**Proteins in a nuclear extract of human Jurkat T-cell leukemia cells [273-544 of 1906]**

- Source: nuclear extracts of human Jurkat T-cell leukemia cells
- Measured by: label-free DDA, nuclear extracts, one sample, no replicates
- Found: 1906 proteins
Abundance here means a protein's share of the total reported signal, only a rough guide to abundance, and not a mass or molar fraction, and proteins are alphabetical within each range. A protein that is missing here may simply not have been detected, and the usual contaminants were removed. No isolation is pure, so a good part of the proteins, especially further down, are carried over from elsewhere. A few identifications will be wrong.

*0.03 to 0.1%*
gene	usual_location
ABCE1	cytoplasm and mitochondrion
ACTL6A	nucleus
AIFM1	mitochondrion and cytoplasm
ALDOA	cytoplasm and myofibril
ANXA11	cytoplasm and melanosome
ARF1/ARF3/ARF5/…	Golgi and synapse
ATP2A2	endoplasmic reticulum and sarcoplasmic reticulum membrane
ATP5PB	mitochondrion
ATP5PO	mitochondrion
BAZ1B	nucleus
BCCIP	nucleus and cytoplasm
BTF3	cytoplasm and nucleus
CACYBP	nucleus and cytoplasm
CAPRIN1	cytoplasm and cytoplasmic ribonucleoprotein granule
CBX3	nucleus
CCAR1	cytoplasm and perinuclear region
CCAR2	nucleus and cytoplasm
CCT2	cytoplasm
CCT6A	cytoplasm
CDC73	nucleus
CDK1	nucleus and cytoplasm
CDK11B/CDK11A	cytoplasm and nucleus
CHERP	cytoplasm and perinuclear region
COX4I1	mitochondrion
CPNE3	nucleus and cytoplasm
CS	mitochondrion
CSDE1	cytoplasm and stress granule
CSE1L	cytoplasm and nucleus
CSTF1	nucleus
CSTF2T	nucleus
CTR9	nucleus
DAP3	mitochondrion
DARS1	cytoplasm and cytosol
DDOST	endoplasmic reticulum
DDX18	nucleus and nucleolus
DDX24	cytoplasm and nucleus
DDX39A	nucleus and cytoplasm
DDX6	cytoplasm and p-body
DIDO1	cytoplasm and nucleus
DLAT	mitochondrion
DLD	mitochondrion and nucleus
DLST	mitochondrion and nucleus
DNAJC8	nucleus
DNMT1	nucleus
DYNC1H1	cytoplasm and cytoskeleton
EEF1D	nucleus
EIF2S1	cytoplasm and stress granule
EIF3D	cytoplasm
EIF3H	cytoplasm
EIF3M	cytoplasm
EIF4B	
EIF4G2	
EIF5A/EIF5A2/EIF5AL1	cytoplasm and nucleus
EIF5B	cytoplasm
EMG1	nucleus and nucleolus
EPRS1	cytoplasm and cytosol
EXOSC10	cytoplasm and nucleus
EXOSC2	cytoplasm and nucleus
EZR	apical cell membrane and cell projection
FARSB	cytoplasm
FASN	cytoplasm and melanosome
FEN1	nucleus and nucleolus
FSCN1	cytoplasm and cytosol
GNL3	nucleus and nucleolus
GPI	cytoplasm and secreted
GRSF1	mitochondrion and cytoplasm
H1-10	nucleus and chromosome
H1-4	nucleus and chromosome
H3C15/H3-3A/H3C1/…	nucleus and chromosome
HDAC2	nucleus and cytoplasm
HDLBP	cytoplasm and nucleus
HMGB1	nucleus and chromosome
HMGB2	nucleus and chromosome
HNRNPUL1	nucleus
HNRNPUL2	nucleus
IK	nucleus and nucleoplasm
IMMT	mitochondrion
KIF2C	cytoplasm and cytoskeleton
KIF4A	nucleus and cytoplasm
KTN1	endoplasmic reticulum
LDHA	cytoplasm
LONP1	mitochondrion
LRRC59	microsome membrane and endoplasmic reticulum
LUC7L3	nucleus
MAGOHB/MAGOH	nucleus
MAP4	cytoplasm and cytoskeleton
MAPRE1	cytoplasm and cytoskeleton
MAZ	nucleus
MCM5	nucleus and chromosome
MCM6	nucleus and chromosome
MDH2	mitochondrion
MDN1	nucleus and nucleolus
MRE11	nucleus and chromosome
MSH2	nucleus and chromosome
MSN	cell membrane and cytoplasm
MTA2	nucleus
MYH10	cell projection and lamellipodium
NACA	cytoplasm and nucleus
NAT10	nucleus and nucleolus
NCOA5	nucleus
NME2	cytoplasm and cell projection
NOLC1	nucleus and nucleolus
NOP2	nucleus and nucleolus
NOP56	nucleus and nucleolus
NPM3	nucleus and nucleolus
NXF1	nucleus and nucleoplasm
PABPC4	cytoplasm
PABPN1	nucleus and cytoplasm
PCNA	nucleus
PDCD11	nucleus and nucleolus
PDHA1	mitochondrion
PDHB	mitochondrion
PDS5B	nucleus
PFN1	cytoplasm and cytoskeleton
PGK1	cytoplasm and cytosol
PHF6	nucleus and nucleolus
PLRG1	nucleus
PNN	nucleus and cell junction
POLDIP3	nucleus and cytoplasm
PPP1R10	nucleus and chromosome
PRDX3	mitochondrion and cytoplasm
PRP4K	nucleus and chromosome
PRPF31	nucleus and cajal body
PRRC2A	cytoplasm and nucleus
PTCD3	mitochondrion
PTMA	nucleus
RAB1B/RAB1C	cytoplasm and membrane
RAP1B/RAP1A/RAP1BL	cell membrane and cytoplasm
RARS1	cytoplasm and cytosol
RBBP6	nucleus and nucleolus
RBM10	nucleus
RBM15	nucleus and nucleoplasm
RBM17	nucleus
RBM27	cytoplasm and nucleus
RBM4/RBM4B	nucleus and nucleolus
RBM42	nucleus and cytoplasm
RBM8A	nucleus and cytoplasm
RNPS1	nucleus and cytoplasm
RPL10A	cytoplasm
RPL12	cytoplasm
RPL13	cytoplasm
RPL15	cytoplasm
RPL17	cytoplasm
RPL18	cytoplasm and cytosol
RPL23	cytoplasm
RPL23A	cytoplasm and nucleus
RPL24	cytoplasm
RPL27	cytoplasm and cytosol
RPL27A	cytoplasm
RPL3	nucleus and nucleolus
RPL31	cytoplasm
RPL35	cytoplasm
RPL4	cytoplasm
RPL6	cytoplasm and cytosol
RPL7	cytoplasm
RPL7A	cytoplasm
RPLP0	nucleus and cytoplasm
RPLP2	
RPN2	endoplasmic reticulum
RPS11	cytoplasm and nucleus
RPS12	cytoplasm and nucleus
RPS21	cytoplasm and cytosol
RPS25	cytoplasm
RPS5	cytoplasm and nucleus
RPS6	cytoplasm and nucleus
RPS8	cytoplasm and membrane
RPS9	cytoplasm and nucleus
RRBP1	endoplasmic reticulum
RRP1B	nucleus and nucleolus
RSL1D1	nucleus and nucleolus
SAP18	nucleus and cytoplasm
SART1	nucleus
SDHA	mitochondrion
SET	cytoplasm and cytosol
SF3A2	nucleus
SIN3A	nucleus and nucleolus
SKIC8	nucleus and cytoplasm
SLC25A1	mitochondrion
SLC25A13	mitochondrion
SLIRP	mitochondrion and nucleus
SMARCA4	nucleus
SMARCC1	nucleus and cytoplasm
SNRPB/SNRPN	cytoplasm and cytosol
SNRPF	cytoplasm and cytosol
SNRPG/SNRPGP15	cytoplasm and cytosol
SRRM1	nucleus
SRSF10	nucleus and cytoplasm
SRSF11	nucleus
SRSF2	nucleus and nucleoplasm
SRSF5	nucleus
SSBP1	mitochondrion
STOML2	cell membrane and mitochondrion
STRAP	cytoplasm and nucleus
SUPT5H	nucleus
SUPT6H	nucleus
TFAM	mitochondrion
THOC1	nucleus and nucleoplasm
THOC6	nucleus
TIMM50	mitochondrion and nucleus
TMA16	nucleus
TOMM40	mitochondrion
TPI1	cytoplasm
TPM4	cytoplasm and cytoskeleton
TPX2	nucleus and cytoplasm
TRA2A	nucleus
UBA1	cytoplasm and mitochondrion
UBAP2L	nucleus and chromosome
UBTF	nucleus and nucleolus
UQCRC1	mitochondrion
USP7	nucleus and cytoplasm
VDAC3	mitochondrion and membrane
WBP11	nucleus and cytoplasm
XPO1	cytoplasm and nucleus
XRCC1	nucleus and chromosome
YBX1	cytoplasm and nucleus
YLPM1	nucleus
YWHAB	cytoplasm and melanosome
YWHAQ	cytoplasm
ZC3H4	chromosome
ZNF207	nucleus and chromosome
ZNF326	nucleus

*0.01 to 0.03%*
gene	usual_location
AHNAK	nucleus
ATP1B3	apical cell membrane and basolateral cell membrane
ATP5F1D	mitochondrion
BAZ1A	nucleus
CALD1	cytoplasm and cytoskeleton
CALM3/CALM2/CALM1	cytoplasm and cytoskeleton
CCDC124	cytoplasm and cytoskeleton
CCT4	cytoplasm and melanosome
CCT8	cytoplasm and cytoskeleton
CMAS	nucleus
CORO1B	cytoplasm and cytoskeleton
CPSF1	nucleus and nucleoplasm
CPSF6	nucleus and nucleoplasm
CSNK2A2	nucleus and cytoplasm
CSTF2	nucleus
CSTF3	nucleus
CTNNBL1	nucleus and cytoplasm
CTTN	cytoplasm and cytoskeleton
DDX50	nucleus and nucleolus
DIS3	cytoplasm and nucleus
EIF1AX/EIF1AY	cytoplasm
EIF2S2	cytoplasm and cytosol
EIF3K	nucleus and cytoplasm
EPPK1	cytoplasm and cytoskeleton
FIP1L1	nucleus
GDI2	cytoplasm and membrane
GNAS	cell membrane and apical cell membrane
GTF2F2	nucleus
HDGFL2	nucleus and cytoplasm
HK2	mitochondrion and cytoplasm
HTATSF1	nucleus and chromosome
IARS1	cytoplasm and cytosol
MRPS27	cytoplasm and mitochondrion
MYL6	
NDUFS2	mitochondrion
NKRF	nucleus and nucleolus
NOC4L	nucleus and nucleolus
NUDT21	nucleus and cytoplasm
OGT	nucleus and cytoplasm
POLR1A	nucleus and nucleolus
PPP1R8	nucleus and cytoplasm
PPP2R1A	cytoplasm and nucleus
RAB11B/RAB11A	recycling endosome membrane and cytoplasmic vesicle
RBM26	
RPL10	cytoplasm
RPL26/RPL26L1	cytoplasm
SMARCC2	nucleus
SRP68	cytoplasm and nucleus
SRSF4	nucleus
TOMM70	mitochondrion
WDR5	nucleus